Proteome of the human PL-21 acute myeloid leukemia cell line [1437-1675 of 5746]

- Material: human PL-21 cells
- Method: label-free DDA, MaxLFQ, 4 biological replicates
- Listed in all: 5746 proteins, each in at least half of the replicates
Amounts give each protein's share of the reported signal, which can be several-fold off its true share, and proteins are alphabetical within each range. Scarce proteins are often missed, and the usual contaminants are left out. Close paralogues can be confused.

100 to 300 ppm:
{"gene_name": "ALDH16A1", "protein_id": "Q8IZ83", "description": "Aldehyde dehydrogenase family 16 member A1"}
{"gene_name": "AP2A2", "protein_id": "O94973", "description": "AP-2 complex subunit alpha-2"}
{"gene_name": "ATP5MG", "protein_id": "O75964", "description": "ATP synthase F(0) complex subunit g, mitochondrial"}
{"gene_name": "BIN2", "protein_id": "Q9UBW5", "description": "Bridging integrator 2"}
{"gene_name": "BLVRB", "protein_id": "P30043", "description": "Flavin reductase (NADPH)"}
{"gene_name": "BOD1L1", "protein_id": "Q8NFC6", "description": "Biorientation of chromosomes in cell division protein 1-like 1"}
{"gene_name": "CIRBP", "protein_id": "Q14011", "description": "Cold-inducible RNA-binding protein"}
{"gene_name": "CLIP1", "protein_id": "P30622", "description": "CAP-Gly domain-containing linker protein 1"}
{"gene_name": "CLPX", "protein_id": "O76031", "description": "ATP-dependent clpX-like chaperone, mitochondrial"}
{"gene_name": "CNPY2", "protein_id": "Q9Y2B0", "description": "Protein canopy homolog 2"}
{"gene_name": "COPS3", "protein_id": "Q9UNS2", "description": "COP9 signalosome complex subunit 3"}
{"gene_name": "DDX27", "protein_id": "Q96GQ7", "description": "Probable ATP-dependent RNA helicase DDX27"}
{"gene_name": "DPY30", "protein_id": "Q9C005", "description": "Protein dpy-30 homolog"}
{"gene_name": "ECI1", "protein_id": "P42126", "description": "Enoyl-CoA delta isomerase 1, mitochondrial"}
{"gene_name": "ENOPH1", "protein_id": "Q9UHY7", "description": "Enolase-phosphatase E1"}
{"gene_name": "ERAP1", "protein_id": "Q9NZ08", "description": "Endoplasmic reticulum aminopeptidase 1"}
{"gene_name": "FAM98B", "protein_id": "Q52LJ0", "description": "Protein FAM98B"}
{"gene_name": "GMEB2", "protein_id": "Q9UKD1", "description": "Glucocorticoid modulatory element-binding protein 2"}
{"gene_name": "GRHPR", "protein_id": "Q9UBQ7", "description": "Glyoxylate reductase/hydroxypyruvate reductase"}
{"gene_name": "GYG1", "protein_id": "P46976", "description": "Glycogenin-1"}
{"gene_name": "HMGCS1", "protein_id": "Q01581", "description": "Hydroxymethylglutaryl-CoA synthase, cytoplasmic"}
{"gene_name": "IPO8", "protein_id": "O15397", "description": "Importin-8"}
{"gene_name": "LSM4", "protein_id": "Q9Y4Z0", "description": "U6 snRNA-associated Sm-like protein LSm4"}
{"gene_name": "MMS19", "protein_id": "Q96T76", "description": "MMS19 nucleotide excision repair protein homolog"}
{"gene_name": "MYCBP", "protein_id": "Q99417", "description": "c-Myc-binding protein"}
{"gene_name": "NAXE", "protein_id": "Q8NCW5", "description": "NAD(P)H-hydrate epimerase"}
{"gene_name": "NUCB1", "protein_id": "Q02818", "description": "Nucleobindin-1"}
{"gene_name": "NUP214", "protein_id": "P35658", "description": "Nuclear pore complex protein Nup214"}
{"gene_name": "PBRM1", "protein_id": "Q86U86", "description": "Protein polybromo-1"}
{"gene_name": "PDXDC1", "protein_id": "Q6P996", "description": "Pyridoxal-dependent decarboxylase domain-containing protein 1"}
{"gene_name": "PIN1", "protein_id": "Q13526", "description": "Peptidyl-prolyl cis-trans isomerase NIMA-interacting 1"}
{"gene_name": "PLCG2", "protein_id": "P16885", "description": "1-phosphatidylinositol 4,5-bisphosphate phosphodiesterase gamma-2"}
{"gene_name": "POLDIP3", "protein_id": "Q9BY77", "description": "Polymerase delta-interacting protein 3"}
{"gene_name": "PSMD14", "protein_id": "O00487", "description": "26S proteasome non-ATPase regulatory subunit 14"}
{"gene_name": "PTRHD1", "protein_id": "Q6GMV3", "description": "Putative peptidyl-tRNA hydrolase PTRHD1"}
{"gene_name": "PUS1", "protein_id": "Q9Y606", "description": "Pseudouridylate synthase 1 homolog"}
{"gene_name": "RAB6A", "protein_id": "P20340", "description": "Ras-related protein Rab-6A"}
{"gene_name": "RASA3", "protein_id": "Q14644", "description": "Ras GTPase-activating protein 3"}
{"gene_name": "RNF114", "protein_id": "Q9Y508", "description": "E3 ubiquitin-protein ligase RNF114"}
{"gene_name": "SLC25A1", "protein_id": "P53007", "description": "Tricarboxylate transport protein, mitochondrial"}
{"gene_name": "SLK", "protein_id": "Q9H2G2", "description": "STE20-like serine/threonine-protein kinase"}
{"gene_name": "SPAG9", "protein_id": "O60271", "description": "C-Jun-amino-terminal kinase-interacting protein 4"}
{"gene_name": "TACC3", "protein_id": "Q9Y6A5", "description": "Transforming acidic coiled-coil-containing protein 3"}
{"gene_name": "TIMM13", "protein_id": "Q9Y5L4", "description": "Mitochondrial import inner membrane translocase subunit Tim13"}
{"gene_name": "TMEM214", "protein_id": "Q6NUQ4", "description": "Transmembrane protein 214"}
{"gene_name": "TSPO", "protein_id": "P30536", "description": "Translocator protein"}
{"gene_name": "TTC1", "protein_id": "Q99614", "description": "Tetratricopeptide repeat protein 1"}
{"gene_name": "TXLNA", "protein_id": "P40222", "description": "Alpha-taxilin"}
{"gene_name": "TYMS", "protein_id": "P04818", "description": "Thymidylate synthase"}
{"gene_name": "UBE2O", "protein_id": "Q9C0C9", "description": "(E3-independent) E2 ubiquitin-conjugating enzyme"}

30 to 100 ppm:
{"gene_name": "ABCB10", "protein_id": "Q9NRK6", "protein_name": "ATP-binding cassette sub-family B member 10, mitochondrial"}
{"gene_name": "ABHD10", "protein_id": "Q9NUJ1", "protein_name": "Palmitoyl-protein thioesterase ABHD10, mitochondrial"}
{"gene_name": "ADAM10", "protein_id": "O14672", "protein_name": "Disintegrin and metalloproteinase domain-containing protein 10"}
{"gene_name": "ADPGK", "protein_id": "Q9BRR6", "protein_name": "ADP-dependent glucokinase"}
{"gene_name": "AHCTF1", "protein_id": "Q8WYP5", "protein_name": "Protein ELYS"}
{"gene_name": "ALOX5AP", "protein_id": "P20292", "protein_name": "Arachidonate 5-lipoxygenase-activating protein"}
{"gene_name": "AP2M1", "protein_id": "Q96CW1", "protein_name": "AP-2 complex subunit mu"}
{"gene_name": "APPL1", "protein_id": "Q9UKG1", "protein_name": "DCC-interacting protein 13-alpha"}
{"gene_name": "AQR", "protein_id": "O60306", "protein_name": "RNA helicase aquarius"}
{"gene_name": "ARHGAP15", "protein_id": "Q53QZ3", "protein_name": "Rho GTPase-activating protein 15"}
{"gene_name": "ARHGEF18", "protein_id": "Q6ZSZ5", "protein_name": "Rho guanine nucleotide exchange factor 18"}
{"gene_name": "ARHGEF6", "protein_id": "Q15052", "protein_name": "Rho guanine nucleotide exchange factor 6"}
{"gene_name": "ARID2", "protein_id": "Q68CP9", "protein_name": "AT-rich interactive domain-containing protein 2"}
{"gene_name": "ARSB", "protein_id": "P15848", "protein_name": "Arylsulfatase B"}
{"gene_name": "ASAP1", "protein_id": "Q9ULH1", "protein_name": "Arf-GAP with SH3 domain, ANK repeat and PH domain-containing protein 1"}
{"gene_name": "ATAD2", "protein_id": "Q6PL18", "protein_name": "ATPase family AAA domain-containing protein 2"}
{"gene_name": "ATP5F1D", "protein_id": "P30049", "protein_name": "ATP synthase F(1) complex subunit delta, mitochondrial"}
{"gene_name": "ATP6V1H", "protein_id": "Q9UI12", "protein_name": "V-type proton ATPase subunit H"}
{"gene_name": "BCAS2", "protein_id": "O75934", "protein_name": "Pre-mRNA-splicing factor SPF27"}
{"gene_name": "BPNT1", "protein_id": "O95861", "protein_name": "3'(2'),5'-bisphosphate nucleotidase 1"}
{"gene_name": "BTF3L4", "protein_id": "Q96K17", "protein_name": "Transcription factor BTF3 homolog 4"}
{"gene_name": "BTK", "protein_id": "Q06187", "protein_name": "Tyrosine-protein kinase BTK"}
{"gene_name": "BYSL", "protein_id": "Q13895", "protein_name": "Bystin"}
{"gene_name": "CA2", "protein_id": "P00918", "protein_name": "Carbonic anhydrase 2"}
{"gene_name": "CASP1", "protein_id": "P29466", "protein_name": "Caspase-1"}
{"gene_name": "CBFB", "protein_id": "Q13951", "protein_name": "Core-binding factor subunit beta"}
{"gene_name": "CCDC47", "protein_id": "Q96A33", "protein_name": "PAT complex subunit CCDC47"}
{"gene_name": "CDC40", "protein_id": "O60508", "protein_name": "Pre-mRNA-processing factor 17"}
{"gene_name": "CDKN2AIP", "protein_id": "Q9NXV6", "protein_name": "CDKN2A-interacting protein"}
{"gene_name": "CENPF", "protein_id": "P49454", "protein_name": "Centromere protein F"}
{"gene_name": "CHD1L", "protein_id": "Q86WJ1", "protein_name": "Chromodomain-helicase-DNA-binding protein 1-like"}
{"gene_name": "CHI3L1", "protein_id": "P36222", "protein_name": "Chitinase-3-like protein 1"}
{"gene_name": "CLNS1A", "protein_id": "P54105", "protein_name": "Methylosome subunit pICln"}
{"gene_name": "CLTB", "protein_id": "P09497", "protein_name": "Clathrin light chain B"}
{"gene_name": "CNPY3", "protein_id": "Q9BT09", "protein_name": "Protein canopy homolog 3"}
{"gene_name": "CORO1B", "protein_id": "Q9BR76", "protein_name": "Coronin-1B"}
{"gene_name": "COX6C", "protein_id": "P09669", "protein_name": "Cytochrome c oxidase subunit 6C"}
{"gene_name": "CPSF1", "protein_id": "Q10570", "protein_name": "Cleavage and polyadenylation specificity factor subunit 1"}
{"gene_name": "CSNK2A2", "protein_id": "P19784", "protein_name": "Casein kinase II subunit alpha'"}
{"gene_name": "CUTA", "protein_id": "O60888", "protein_name": "Protein CutA"}
{"gene_name": "CYP51A1", "protein_id": "Q16850", "protein_name": "Lanosterol 14-alpha demethylase"}
{"gene_name": "CZIB", "protein_id": "Q9NWV4", "protein_name": "CXXC motif containing zinc binding protein"}
{"gene_name": "DAP3", "protein_id": "P51398", "protein_name": "Small ribosomal subunit protein mS29"}
{"gene_name": "DCXR", "protein_id": "Q7Z4W1", "protein_name": "L-xylulose reductase"}
{"gene_name": "DDX39A", "protein_id": "O00148", "protein_name": "ATP-dependent RNA helicase DDX39A"}
{"gene_name": "DFFA", "protein_id": "O00273", "protein_name": "DNA fragmentation factor subunit alpha"}
{"gene_name": "DHX16", "protein_id": "O60231", "protein_name": "Pre-mRNA-splicing factor ATP-dependent RNA helicase DHX16"}
{"gene_name": "DHX38", "protein_id": "Q92620", "protein_name": "Pre-mRNA-splicing factor ATP-dependent RNA helicase PRP16"}
{"gene_name": "DIDO1", "protein_id": "Q9BTC0", "protein_name": "Death-inducer obliterator 1"}
{"gene_name": "DNAJA3", "protein_id": "Q96EY1", "protein_name": "DnaJ homolog subfamily A member 3, mitochondrial"}
{"gene_name": "DUSP23", "protein_id": "Q9BVJ7", "protein_name": "Dual specificity protein phosphatase 23"}
{"gene_name": "EIF2B1", "protein_id": "Q14232", "protein_name": "Translation initiation factor eIF2B subunit alpha"}
{"gene_name": "ELAC2", "protein_id": "Q9BQ52", "protein_name": "Zinc phosphodiesterase ELAC protein 2"}
{"gene_name": "EMG1", "protein_id": "Q92979", "protein_name": "Ribosomal RNA small subunit methyltransferase NEP1"}
{"gene_name": "EPB41", "protein_id": "P11171", "protein_name": "Protein 4.1"}
{"gene_name": "EPB41L3", "protein_id": "Q9Y2J2", "protein_name": "Band 4.1-like protein 3"}
{"gene_name": "ESF1", "protein_id": "Q9H501", "protein_name": "ESF1 homolog"}
{"gene_name": "FLOT2", "protein_id": "Q14254", "protein_name": "Flotillin-2"}
{"gene_name": "FTSJ3", "protein_id": "Q8IY81", "protein_name": "pre-rRNA 2'-O-ribose RNA methyltransferase FTSJ3"}
{"gene_name": "FUBP3", "protein_id": "Q96I24", "protein_name": "Far upstream element-binding protein 3"}
{"gene_name": "GAR1", "protein_id": "Q9NY12", "protein_name": "H/ACA ribonucleoprotein complex subunit 1"}
{"gene_name": "GATAD2A", "protein_id": "Q86YP4", "protein_name": "Transcriptional repressor p66-alpha"}
{"gene_name": "GBF1", "protein_id": "Q92538", "protein_name": "Golgi-specific brefeldin A-resistance guanine nucleotide exchange factor 1"}
{"gene_name": "GEMIN4", "protein_id": "P57678", "protein_name": "Gem-associated protein 4"}
{"gene_name": "GIGYF2", "protein_id": "Q6Y7W6", "protein_name": "GRB10-interacting GYF protein 2"}
{"gene_name": "GOLPH3", "protein_id": "Q9H4A6", "protein_name": "Golgi phosphoprotein 3"}
{"gene_name": "GPS1", "protein_id": "Q13098", "protein_name": "COP9 signalosome complex subunit 1"}
{"gene_name": "HDGFL2", "protein_id": "Q7Z4V5", "protein_name": "Hepatoma-derived growth factor-related protein 2"}
{"gene_name": "HEBP1", "protein_id": "Q9NRV9", "protein_name": "Heme-binding protein 1"}
{"gene_name": "HK1", "protein_id": "P19367", "protein_name": "Hexokinase-1"}
{"gene_name": "HMOX2", "protein_id": "P30519", "protein_name": "Heme oxygenase 2"}
{"gene_name": "IK", "protein_id": "Q13123", "protein_name": "Protein Red"}
{"gene_name": "IKZF1", "protein_id": "Q13422", "protein_name": "DNA-binding protein Ikaros"}
{"gene_name": "IMPA1", "protein_id": "P29218", "protein_name": "Inositol monophosphatase 1"}
{"gene_name": "INTS3", "protein_id": "Q68E01", "protein_name": "Integrator complex subunit 3"}
{"gene_name": "ITGA4", "protein_id": "P13612", "protein_name": "Integrin alpha-4"}
{"gene_name": "JPT1", "protein_id": "Q9UK76", "protein_name": "Jupiter microtubule associated homolog 1"}
{"gene_name": "JPT2", "protein_id": "Q9H910", "protein_name": "Jupiter microtubule associated homolog 2"}
{"gene_name": "KDM3B", "protein_id": "Q7LBC6", "protein_name": "Lysine-specific demethylase 3B"}
{"gene_name": "KIF15", "protein_id": "Q9NS87", "protein_name": "Kinesin-like protein KIF15"}
{"gene_name": "KIFC1", "protein_id": "Q9BW19", "protein_name": "Kinesin-like protein KIFC1"}
{"gene_name": "KLC1", "protein_id": "Q07866", "protein_name": "Kinesin light chain 1"}
{"gene_name": "KMT2C", "protein_id": "Q8NEZ4", "protein_name": "Histone-lysine N-methyltransferase 2C"}
{"gene_name": "LSM14A", "protein_id": "Q8ND56", "protein_name": "Protein LSM14 homolog A"}
{"gene_name": "MAP2K2", "protein_id": "P36507", "protein_name": "Dual specificity mitogen-activated protein kinase kinase 2"}
{"gene_name": "MAPKAPK2", "protein_id": "P49137", "protein_name": "MAP kinase-activated protein kinase 2"}
{"gene_name": "MAPKAPK3", "protein_id": "Q16644", "protein_name": "MAP kinase-activated protein kinase 3"}
{"gene_name": "MEMO1", "protein_id": "Q9Y316", "protein_name": "Protein MEMO1"}
{"gene_name": "METAP2", "protein_id": "P50579", "protein_name": "Methionine aminopeptidase 2"}
{"gene_name": "MIA3", "protein_id": "Q5JRA6", "protein_name": "Transport and Golgi organization protein 1 homolog"}
{"gene_name": "MPST", "protein_id": "P25325", "protein_name": "3-mercaptopyruvate sulfurtransferase"}
{"gene_name": "MRPL46", "protein_id": "Q9H2W6", "protein_name": "Large ribosomal subunit protein mL46"}
{"gene_name": "MRPS22", "protein_id": "P82650", "protein_name": "Small ribosomal subunit protein mS22"}
{"gene_name": "MTAP", "protein_id": "Q13126", "protein_name": "S-methyl-5'-thioadenosine phosphorylase"}
{"gene_name": "MTHFD2", "protein_id": "P13995", "protein_name": "Bifunctional methylenetetrahydrofolate dehydrogenase/cyclohydrolase, mitochondrial"}
{"gene_name": "MVD", "protein_id": "P53602", "protein_name": "Diphosphomevalonate decarboxylase"}
{"gene_name": "NCBP1", "protein_id": "Q09161", "protein_name": "Nuclear cap-binding protein subunit 1"}
{"gene_name": "NCOR1", "protein_id": "O75376", "protein_name": "Nuclear receptor corepressor 1"}
{"gene_name": "NCSTN", "protein_id": "Q92542", "protein_name": "Nicastrin"}
{"gene_name": "NDUFAB1", "protein_id": "O14561", "protein_name": "Acyl carrier protein, mitochondrial"}
{"gene_name": "NDUFS1", "protein_id": "P28331", "protein_name": "NADH-ubiquinone oxidoreductase 75 kDa subunit, mitochondrial"}
{"gene_name": "NDUFS2", "protein_id": "O75306", "protein_name": "NADH dehydrogenase [ubiquinone] iron-sulfur protein 2, mitochondrial"}
{"gene_name": "NIPBL", "protein_id": "Q6KC79", "protein_name": "Nipped-B-like protein"}
{"gene_name": "NOC2L", "protein_id": "Q9Y3T9", "protein_name": "Nucleolar complex protein 2 homolog"}
{"gene_name": "NOL6", "protein_id": "Q9H6R4", "protein_name": "Nucleolar protein 6"}
{"gene_name": "NOP14", "protein_id": "P78316", "protein_name": "Nucleolar protein 14"}
{"gene_name": "NSDHL", "protein_id": "Q15738", "protein_name": "Sterol-4-alpha-carboxylate 3-dehydrogenase, decarboxylating"}
{"gene_name": "NT5DC1", "protein_id": "Q5TFE4", "protein_name": "5'-nucleotidase domain-containing protein 1"}
{"gene_name": "NUP160", "protein_id": "Q12769", "protein_name": "Nuclear pore complex protein Nup160"}
{"gene_name": "OSBP", "protein_id": "P22059", "protein_name": "Oxysterol-binding protein 1"}
{"gene_name": "OSTF1", "protein_id": "Q92882", "protein_name": "Osteoclast-stimulating factor 1"}
{"gene_name": "PAFAH1B1", "protein_id": "P43034", "protein_name": "Platelet-activating factor acetylhydrolase IB subunit beta"}
{"gene_name": "PAFAH1B2", "protein_id": "P68402", "protein_name": "Platelet-activating factor acetylhydrolase IB subunit alpha2"}
{"gene_name": "PARVG", "protein_id": "Q9HBI0", "protein_name": "Gamma-parvin"}
{"gene_name": "PCID2", "protein_id": "Q5JVF3", "protein_name": "PCI domain-containing protein 2"}
{"gene_name": "PCYT2", "protein_id": "Q99447", "protein_name": "Ethanolamine-phosphate cytidylyltransferase"}
{"gene_name": "PDCD10", "protein_id": "Q9BUL8", "protein_name": "Programmed cell death protein 10"}
{"gene_name": "PDCD6", "protein_id": "O75340", "protein_name": "Programmed cell death protein 6"}
{"gene_name": "PDLIM5", "protein_id": "Q96HC4", "protein_name": "PDZ and LIM domain protein 5"}
{"gene_name": "PDXK", "protein_id": "O00764", "protein_name": "Pyridoxal kinase"}
{"gene_name": "PGP", "protein_id": "A6NDG6", "protein_name": "Glycerol-3-phosphate phosphatase"}
{"gene_name": "PGRMC1", "protein_id": "O00264", "protein_name": "Membrane-associated progesterone receptor component 1"}
{"gene_name": "PKN1", "protein_id": "Q16512", "protein_name": "Serine/threonine-protein kinase N1"}
{"gene_name": "POLR1A", "protein_id": "O95602", "protein_name": "DNA-directed RNA polymerase I subunit RPA1"}
{"gene_name": "POR", "protein_id": "P16435", "protein_name": "NADPH--cytochrome P450 reductase"}
{"gene_name": "PPAT", "protein_id": "Q06203", "protein_name": "Amidophosphoribosyltransferase"}
{"gene_name": "PPP3R1", "protein_id": "P63098", "protein_name": "Calcineurin subunit B type 1"}
{"gene_name": "PPP6R3", "protein_id": "Q5H9R7", "protein_name": "Serine/threonine-protein phosphatase 6 regulatory subunit 3"}
{"gene_name": "PREX1", "protein_id": "Q8TCU6", "protein_name": "Phosphatidylinositol 3,4,5-trisphosphate-dependent Rac exchanger 1 protein"}
{"gene_name": "PRPF4", "protein_id": "O43172", "protein_name": "U4/U6 small nuclear ribonucleoprotein Prp4"}
{"gene_name": "PSMD5", "protein_id": "Q16401", "protein_name": "26S proteasome non-ATPase regulatory subunit 5"}
{"gene_name": "PTCD3", "protein_id": "Q96EY7", "protein_name": "Small ribosomal subunit protein mS39"}
{"gene_name": "PTPN12", "protein_id": "Q05209", "protein_name": "Tyrosine-protein phosphatase non-receptor type 12"}
{"gene_name": "PWP2", "protein_id": "Q15269", "protein_name": "Periodic tryptophan protein 2 homolog"}
{"gene_name": "PXK", "protein_id": "Q7Z7A4", "protein_name": "PX domain-containing protein kinase-like protein"}
{"gene_name": "RAB1B", "protein_id": "Q9H0U4", "protein_name": "Ras-related protein Rab-1B"}
{"gene_name": "RAB3GAP1", "protein_id": "Q15042", "protein_name": "Rab3 GTPase-activating protein catalytic subunit"}
{"gene_name": "RAB3GAP2", "protein_id": "Q9H2M9", "protein_name": "Rab3 GTPase-activating protein non-catalytic subunit"}
{"gene_name": "REEP5", "protein_id": "Q00765", "protein_name": "Receptor expression-enhancing protein 5"}
{"gene_name": "RNF20", "protein_id": "Q5VTR2", "protein_name": "E3 ubiquitin-protein ligase BRE1A"}
{"gene_name": "RNF40", "protein_id": "O75150", "protein_name": "E3 ubiquitin-protein ligase BRE1B"}
{"gene_name": "RPAP3", "protein_id": "Q9H6T3", "protein_name": "RNA polymerase II-associated protein 3"}
{"gene_name": "RPRD1B", "protein_id": "Q9NQG5", "protein_name": "Regulation of nuclear pre-mRNA domain-containing protein 1B"}
{"gene_name": "RPS6KA3", "protein_id": "P51812", "protein_name": "Ribosomal protein S6 kinase alpha-3"}
{"gene_name": "RRP1", "protein_id": "P56182", "protein_name": "Ribosomal RNA processing protein 1 homolog A"}
{"gene_name": "RRP1B", "protein_id": "Q14684", "protein_name": "Ribosomal RNA processing protein 1 homolog B"}
{"gene_name": "RRS1", "protein_id": "Q15050", "protein_name": "Ribosome biogenesis regulatory protein homolog"}
{"gene_name": "SCAF11", "protein_id": "Q99590", "protein_name": "Protein SCAF11"}
{"gene_name": "SEPTIN6", "protein_id": "Q14141", "protein_name": "Septin-6"}
{"gene_name": "SH3GLB1", "protein_id": "Q9Y371", "protein_name": "Endophilin-B1"}
{"gene_name": "SIN3A", "protein_id": "Q96ST3", "protein_name": "Paired amphipathic helix protein Sin3a"}
{"gene_name": "SLC25A13", "protein_id": "Q9UJS0", "protein_name": "Electrogenic aspartate/glutamate antiporter SLC25A13, mitochondrial"}
{"gene_name": "SMARCE1", "protein_id": "Q969G3", "protein_name": "SWI/SNF-related matrix-associated actin-dependent regulator of chromatin subfamily E member 1"}
{"gene_name": "SNAP23", "protein_id": "O00161", "protein_name": "Synaptosomal-associated protein 23"}
{"gene_name": "SNRPF", "protein_id": "P62306", "protein_name": "Small nuclear ribonucleoprotein F"}
{"gene_name": "SNTB1", "protein_id": "Q13884", "protein_name": "Beta-1-syntrophin"}
{"gene_name": "SPCS2", "protein_id": "Q15005", "protein_name": "Signal peptidase complex subunit 2"}
{"gene_name": "SRPK1", "protein_id": "Q96SB4", "protein_name": "SRSF protein kinase 1"}
{"gene_name": "STAU1", "protein_id": "O95793", "protein_name": "Double-stranded RNA-binding protein Staufen homolog 1"}
{"gene_name": "STOM", "protein_id": "P27105", "protein_name": "Stomatin"}
{"gene_name": "SUMO1", "protein_id": "P63165", "protein_name": "Small ubiquitin-related modifier 1"}
{"gene_name": "TFG", "protein_id": "Q92734", "protein_name": "Protein TFG"}
{"gene_name": "THOC3", "protein_id": "Q96J01", "protein_name": "THO complex subunit 3"}
{"gene_name": "TPP1", "protein_id": "O14773", "protein_name": "Tripeptidyl-peptidase 1"}
{"gene_name": "TRMT6", "protein_id": "Q9UJA5", "protein_name": "tRNA (adenine(58)-N(1))-methyltransferase non-catalytic subunit TRM6"}
{"gene_name": "TUBA1C", "protein_id": "Q9BQE3", "protein_name": "Tubulin alpha-1C chain"}
{"gene_name": "UBA3", "protein_id": "Q8TBC4", "protein_name": "NEDD8-activating enzyme E1 catalytic subunit"}
{"gene_name": "UBL5", "protein_id": "Q9BZL1", "protein_name": "Ubiquitin-like protein 5"}
{"gene_name": "UBQLN4", "protein_id": "Q9NRR5", "protein_name": "Ubiquilin-4"}
{"gene_name": "UBR5", "protein_id": "O95071", "protein_name": "E3 ubiquitin-protein ligase UBR5"}
{"gene_name": "UTP14A", "protein_id": "Q9BVJ6", "protein_name": "U3 small nucleolar RNA-associated protein 14 homolog A"}
{"gene_name": "VPS26A", "protein_id": "O75436", "protein_name": "Vacuolar protein sorting-associated protein 26A"}
{"gene_name": "VPS52", "protein_id": "Q8N1B4", "protein_name": "Vacuolar protein sorting-associated protein 52 homolog"}
{"gene_name": "VTA1", "protein_id": "Q9NP79", "protein_name": "Vacuolar protein sorting-associated protein VTA1 homolog"}
{"gene_name": "WAPL", "protein_id": "Q7Z5K2", "protein_name": "Wings apart-like protein homolog"}
{"gene_name": "WDHD1", "protein_id": "O75717", "protein_name": "WD repeat and HMG-box DNA-binding protein 1"}
{"gene_name": "WDR18", "protein_id": "Q9BV38", "protein_name": "WD repeat-containing protein 18"}
{"gene_name": "WDR36", "protein_id": "Q8NI36", "protein_name": "WD repeat-containing protein 36"}
{"gene_name": "WDR82", "protein_id": "Q6UXN9", "protein_name": "WD repeat-containing protein 82"}
{"gene_name": "WNK1", "protein_id": "Q9H4A3", "protein_name": "Serine/threonine-protein kinase WNK1"}
{"gene_name": "XAB2", "protein_id": "Q9HCS7", "protein_name": "Pre-mRNA-splicing factor SYF1"}
{"gene_name": "XPO4", "protein_id": "Q9C0E2", "protein_name": "Exportin-4"}
{"gene_name": "XRCC1", "protein_id": "P18887", "protein_name": "DNA repair protein XRCC1"}
{"gene_name": "YKT6", "protein_id": "O15498", "protein_name": "Synaptobrevin homolog YKT6"}
{"gene_name": "ZFR", "protein_id": "Q96KR1", "protein_name": "Zinc finger RNA-binding protein"}
{"gene_name": "ZMPSTE24", "protein_id": "O75844", "protein_name": "CAAX prenyl protease 1 homolog"}
{"gene_name": "ZNF326", "protein_id": "Q5BKZ1", "protein_name": "DBIRD complex subunit ZNF326"}
{"gene_name": "ZPR1", "protein_id": "O75312", "protein_name": "Zinc finger protein ZPR1"}
{"gene_name": "ZRANB2", "protein_id": "O95218", "protein_name": "Zinc finger Ran-binding domain-containing protein 2"}